**naxd ATP-dependent (S)-NAD(P)H-hydrate dehydratase, Danio rerio**

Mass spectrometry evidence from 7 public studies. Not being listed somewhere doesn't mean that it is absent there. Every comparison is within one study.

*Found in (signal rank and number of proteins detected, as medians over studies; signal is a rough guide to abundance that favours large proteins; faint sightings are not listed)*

  retina [no. 620 of 1300 (1 study)]
  sperm [no. 1700 of 4700 (1 study)]
  embryo [no. 2600 of 5700 (2 studies, 1600 to 3600)]
  liver [no. 2800 of 5200 (1 study)]
  larval trunk [no. 3300 of 5700 (1 study)]
  PAC2 cells [no. 3900 of 6400 (1 study)]